# Danio rerio cplx3b (Complexin 3b)

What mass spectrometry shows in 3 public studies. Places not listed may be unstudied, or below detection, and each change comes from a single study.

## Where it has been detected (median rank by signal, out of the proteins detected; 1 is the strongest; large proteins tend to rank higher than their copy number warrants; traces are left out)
- eye [no. 250 of 1700 (2 studies, 160 to 340)]
- larva [no. 1900 of 6000 (1 study)]

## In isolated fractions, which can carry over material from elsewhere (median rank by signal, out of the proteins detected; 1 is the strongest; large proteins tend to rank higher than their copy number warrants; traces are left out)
- retina photoreceptors, outer segments [no. 150 of 1000 (1 study)]

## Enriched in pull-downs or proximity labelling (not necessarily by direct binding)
- AHA-labeled (4 mM, 48 h) vs unlabeled control — BONCAT (DBCO-agarose click) pull-downs from whole zebrafish larvae — 14× (n=3)